**Gallus gallus NUFIP1, C2H2-type domain-containing protein**

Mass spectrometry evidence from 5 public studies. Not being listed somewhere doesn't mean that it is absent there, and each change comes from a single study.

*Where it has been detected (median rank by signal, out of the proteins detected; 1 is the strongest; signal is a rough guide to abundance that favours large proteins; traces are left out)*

* liver — rank 1300 of 5300 (1 study)
* midbrain — rank 3600 of 5800 (1 study)
* DT40 cells — rank 4000 of 6100 (1 study)

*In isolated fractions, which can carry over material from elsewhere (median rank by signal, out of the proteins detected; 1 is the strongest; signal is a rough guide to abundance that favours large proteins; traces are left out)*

* DT40 cells, chromatin — rank 1300 of 5700 (1 study)

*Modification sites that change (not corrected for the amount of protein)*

* S360 phosphorylation (E1C0G7): cold storage at 16 °C for 1 day vs fresh [chicken embryos (blastoderm)]: 1.3-fold lower (n=3)
* S360 phosphorylation (E1C0G7): diapause (cold storage at 16 °C for about a week) vs fresh [chicken embryos (blastoderm)]: 1.4-fold lower (n=3)